Stool fatty acids and bile acids in Crohn's disease versus non-IBD controls (reversed-phase LC-MS, negative mode)

Crohn's disease is a chronic inflammatory disease that can affect any part of the gastrointestinal tract, and it is accompanied by an altered gut microbiota. Stool from Crohn's disease patients and from non-IBD control subjects, drawn from a US clinical cohort and a Dutch validation cohort, was compared by untargeted LC-MS. Gut bacteria normally deconjugate and dehydroxylate bile acids and reduce bilirubin to urobilinoids, so stool chemistry partly reports on bacterial activity.

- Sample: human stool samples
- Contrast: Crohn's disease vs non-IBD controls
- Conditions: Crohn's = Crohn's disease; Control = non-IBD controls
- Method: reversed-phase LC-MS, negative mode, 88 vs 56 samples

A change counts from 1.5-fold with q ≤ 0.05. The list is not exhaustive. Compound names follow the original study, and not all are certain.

Of 52 compounds compared, 15 were higher and 10 lower in “Crohn's” than in “Control”.

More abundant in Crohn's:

| molecule | fold |
| --- | --- |
| alpha-Muricholic acid | 15× |
| Docosapentaenoic acid | 8.8× |
| Eicosatrienoic acid | 8.6× |
| Cholic acid | 8.4× |
| Adrenic acid | 6.5× |
| Taurochenodeoxycholic acid | 6.1× |
| Chenodeoxycholic acid | 4.8× |
| Glycoursodeoxycholic acid | 4× |
| LPC O-18:0 | 3.7× |
| Docosahexaenoic acid | 3.3× |
| 4-Hydroxystyrene | 2.9× |
| Arachidonic acid | 2.8× |
| Palmitoylethanolamide | 2.3× |
| Eicosapentaenoic acid | 2.2× |
| 4-Hydroxyphenylacetic acid | 2× |

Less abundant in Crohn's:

| molecule | fold |
| --- | --- |
| Urobilin | 68× |
| Sebacic acid | 3.6× |
| Undecanedioic acid | 3.4× |
| 2-Hydroxyhexadecanoic acid | 3× |
| Dodecanedioic acid | 2.8× |
| Azelaic acid | 2.8× |
| 2-Hydroxymyristic acid | 2.6× |
| Maslinic acid | 2.2× |
| alpha-Linolenic acid | 2× |
| 7-Ketodeoxycholic acid | 1.6× |

Primary bile acids, including cholic, chenodeoxycholic and taurochenodeoxycholic acid, are higher in Crohn's disease, and urobilin is strongly lower. Both fit a loss of bacterial transformation of host-derived compounds. The rise in long-chain polyunsaturated fatty acids such as arachidonic, adrenic and docosahexaenoic acid may partly reflect host cells or blood entering the inflamed gut, and patients also differ from controls in medication.